Proteins co-purifying with PDE2A2-mCherry versus mCherry alone in neonatal rat ventricular cardiomyocytes

Neonatal rat ventricular myocytes were made to express PDE2A2 fused to mCherry, or mCherry alone, from adenoviral vectors. The fusion protein and anything bound to it were captured from cell lysates with anti-RFP nanobody beads. PDE2A is a phosphodiesterase that breaks down both cAMP and cGMP and is stimulated by cGMP, and it helps shape local cAMP signalling downstream of beta-adrenergic receptors. Comparing the PDE2A2 pull-down with the mCherry-only pull-down separates proteins that bind the phosphodiesterase from those that stick to the tag or the beads.

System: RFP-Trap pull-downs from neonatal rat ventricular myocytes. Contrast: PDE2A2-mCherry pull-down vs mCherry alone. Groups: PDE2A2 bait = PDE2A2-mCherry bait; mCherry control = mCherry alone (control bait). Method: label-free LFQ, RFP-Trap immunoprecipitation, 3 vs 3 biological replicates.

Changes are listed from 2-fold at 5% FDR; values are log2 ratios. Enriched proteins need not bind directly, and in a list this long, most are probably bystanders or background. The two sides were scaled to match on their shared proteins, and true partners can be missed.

Of 918 proteins tested, 110 were enriched.

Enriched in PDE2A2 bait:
Txlnb [F1M1G4] — +10.1, 3/3 agree
Cav1 [P41350] — +9.0, 3/3 agree
Pde2a [Q01062] — +8.7, 3/3 agree
Aldh3a2 [P30839] — +6.7, 3/3 agree
Cyc1 [D3ZFQ8] — +4.5, 3/3 agree
Psmc5 [P62198] — +3.9, 3/3 agree
Psmd6 [Q6PCT9] — +3.7, 3/3 agree
Immt [Q3KR86] — +3.3, 3/3 agree
Cpt1a [P32198] — +3.0, 3/3 agree
Samm50 [Q6AXV4] — +3.0, 3/3 agree
Vdac2 [P81155] — +2.9, 3/3 agree
Psmd11 [F1LMZ8] — +2.9, 3/3 agree
Hspa5 [P06761] — +2.7, 3/3 agree
Chchd3 [D3ZUX5] — +2.7, 3/3 agree
Tmem43 [Q5XIP9] — +2.4, 3/3 agree
Cpt1b [Q63704] — +2.3, 3/3 agree
Mt-co2 [P00406] — +2.2, 3/3 agree
Hspa8 [P63018] — +2.2, 3/3 agree
Psmc2 [Q63347] — +2.2, 3/3 agree
Psmd3 [Q5U2S7] — +2.2, 3/3 agree
Ddost [Q641Y0] — +2.2, 3/3 agree
Slc16a1 [P53987] — +2.0, 3/3 agree
Slc25a11 [P97700] — +2.0, 3/3 agree
Rpn1 [P07153] — +2.0, 3/3 agree
Psmd2 [Q4FZT9] — +1.9, 3/3 agree
Dpm1 [D4A8N1] — +1.9, 3/3 agree
Atp2a2 [P11507] — +1.9, 3/3 agree
Psmc6 [G3V6W6] — +1.8, 3/3 agree
Coq8a [Q5BJQ0] — +1.8, 3/3 agree
Sfxn3 [Q9JHY2] — +1.8, 3/3 agree
Psmb1 [P18421] — +1.8, 3/3 agree
Psmd14 [Q4V8E2] — +1.8, 3/3 agree
Psmc3 [Q63569] — +1.7, 3/3 agree
Atp5mk [Q9JJW3] — +1.5, 3/3 agree
Slc25a3 [P16036] — +1.5, 3/3 agree
Myo1c [Q63355] — +1.4, 3/3 agree
Aifm1 [Q9JM53] — +1.4, 3/3 agree
Fn1 [P04937] — +1.4, 3/3 agree
Atp5f1b [P10719] — +1.3, 3/3 agree
Rcn1 [D3ZUB0] — +1.3, 3/3 agree
Atp5mf [D3ZAF6] — +1.3, 3/3 agree
Myl6 [Q64119] — +1.3, 3/3 agree
Hsp90b1 [Q66HD0] — +1.3, 3/3 agree
Gnb2/Gnb4 [P54313] — +1.3, 3/3 agree
Vdac1 [Q9Z2L0] — +1.3, 3/3 agree
Tecr [Q64232] — +1.3, 3/3 agree
Atp5f1a [P15999] — +1.3, 3/3 agree
Slc25a4 [Q05962] — +1.2, 3/3 agree
Myo1b [Q05096] — +1.2, 3/3 agree
Gpnmb [Q6P7C7] — +1.2, 3/3 agree
Timm21 [Q5U2X7] — +1.2, 3/3 agree
Ndufa9 [Q5BK63] — +1.2, 3/3 agree
Slc25a12 [F1LX07] — +1.2, 3/3 agree
Col14a1 [D3ZZT9] — +1.2, 3/3 agree
Atad3a [Q3KRE0] — +1.2, 3/3 agree
Cryab [P23928] — +1.2, 3/3 agree
Ssr4 [Q07984] — +1.1, 3/3 agree
Gcn1 [F1LRI5] — +1.0, 3/3 agree
Hspb1 [P42930] — +1.0, 3/3 agree
Timm50 [D3ZJX5] — +1.0, 3/3 agree
Txlna [B2GV14] — +1.0, 3/3 agree
Sqor [B0BMT9] — +1.0, 3/3 agree
Ndufv2 [P19234] — +1.0, 3/3 agree

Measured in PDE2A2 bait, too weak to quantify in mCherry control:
Trim25 [D4A9N5] — 3/3 replicates
Yme1l1 [Q925S8] — 3/3 replicates
ifitm3 [P26376] — 3/3 replicates
Ndufa13 [D3ZE15] — 3/3 replicates
Dhrs7b [Q5RJY4] — 3/3 replicates
Mul1 [D4A1H7] — 3/3 replicates
Canx [P35565] — 3/3 replicates
Rpn2 [P25235] — 3/3 replicates
Abhd12 [Q6AYT7] — 3/3 replicates
Psmd13 [B0BN93] — 3/3 replicates
Stom [Q5XI04] — 3/3 replicates
Timm23 [O35093] — 3/3 replicates
Slc27a4 [G3V7V3] — 3/3 replicates
Psmc1 [P62193] — 3/3 replicates
Cdipt [P70500] — 3/3 replicates
Ndufa8 [Q7TP78] — 3/3 replicates
Rer1 [Q498C8] — 3/3 replicates
Acad9 [B1WC61] — 3/3 replicates
Ppia [P10111] — 3/3 replicates
Uqcrq [Q7TQ16] — 3/3 replicates
Trim32 [Q66H79] — 3/3 replicates
Rpl31 [P62902] — 3/3 replicates
Stt3a [B4F7C9] — 3/3 replicates
Ugdh [O70199] — 3/3 replicates
Actn2 [D3ZCV0] — 3/3 replicates
Surf4 [D4A1D8] — 3/3 replicates
Txlng [Q4FZU5] — 3/3 replicates
Sptlc2 [Q3B7D2] — 3/3 replicates
Mapre3 [Q5XIT1] — 3/3 replicates
Psma5 [P34064] — 3/3 replicates
Endod1 [D3ZIP8] — 3/3 replicates
Afg3l2 [F1LN92] — 3/3 replicates
Atp5pd [P31399] — 3/3 replicates
Pgam5 [Q562B5] — 3/3 replicates
Erlin2 [B5DEH2] — 3/3 replicates
Spns1 [Q2YDU8] — 3/3 replicates
Tmem38a [A6ZIQ8] — 3/3 replicates
Psma3 [P18422] — 3/3 replicates
Hspb8 [Q9EPX0] — 3/3 replicates
RGD1309079 [D4A3J1] — 3/3 replicates
Emd [Q63190] — 3/3 replicates
Raph1 [D4ADX8] — 3/3 replicates
Bag2 [F1LQH9] — 3/3 replicates
Atxn2l [B3DMA1] — 3/3 replicates
Csnk1d [Q06486] — 3/3 replicates
Ndufb10 [D4A0T0] — 3/3 replicates
Atp5me [P29419] — 3/3 replicates

Many of the enriched proteins belong to mitochondrial membranes, including Samm50, Vdac2, Mic60 (Immt), Chchd3, Cpt1a, Cpt1b and cytochrome c1, which fits the known mitochondrial localisation of the PDE2A2 isoform. Proteasome regulatory subunits and Hsp70-family chaperones also appear; these often co-purify with overexpressed fusion proteins and need not reflect a physiological partnership.